Title: cox-5A (Cytochrome c oxidase subunit 5A, mitochondrial), Caenorhabditis elegans

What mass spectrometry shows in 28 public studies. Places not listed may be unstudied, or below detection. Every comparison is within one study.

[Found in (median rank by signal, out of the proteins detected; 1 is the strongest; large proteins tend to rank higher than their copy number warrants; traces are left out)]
  intestine  no. 170 of 2100 (1 study)
  whole body  no. 340 of 5100 (7 studies, 220 to 2400)
  gonad  no. 260 of 2500 (1 study)
  adult worm  no. 270 of 2100 (1 study)
  young adult  no. 490 of 4900 (3 studies, 260 to 770)
  whole organism  no. 480 of 4100 (6 studies, 380 to 900)
  whole animal  no. 610 of 4300 (3 studies, 420 to 1300)
  larva  no. 590 of 3300 (1 study)
  dauer larva  no. 650 of 3100 (1 study)
  germline  no. 330 of 720 (1 study)
  L4 larva  no. 760 of 3800 (2 studies, 390 to 1100)
  whole worm  no. 830 of 1400 (1 study)
  gravid adult  no. 1600 of 3400 (1 study)

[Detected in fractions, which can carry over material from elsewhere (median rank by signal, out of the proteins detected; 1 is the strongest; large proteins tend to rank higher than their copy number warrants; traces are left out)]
  whole animal, polysomes  no. 190 of 2900 (1 study)
  whole-animal lysate, insoluble fraction  no. 530 of 2700 (1 study)
  L4 larva, mitochondria  no. 860 of 5900 (1 study)
  whole animal, insoluble fraction  no. 970 of 3900 (1 study)
  whole-animal lysate, soluble fraction  no. 1000 of 4000 (1 study)

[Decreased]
  insoluble protein aggregates from Caenorhabditis elegans; day 6 vs day 0, wild type: 1.5-fold (n=3)
  whole adult C. elegans worms; day 5 vs day 1 of adulthood, wild type: 2.8-fold (n=4)
  whole adult C. elegans worms; day 15 vs day 1 of adulthood, wild type: 2.6-fold (n=4)

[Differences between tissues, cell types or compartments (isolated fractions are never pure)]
  Caenorhabditis elegans; gonad vs intestine, single-worm tissue: 2.1-fold lower (n=6)
  Caenorhabditis elegans; gonad vs intestine, tissue pooled from five worms: 3-fold lower (n=4)
  Caenorhabditis elegans; gonad vs intestine: 3.4-fold lower (n=3)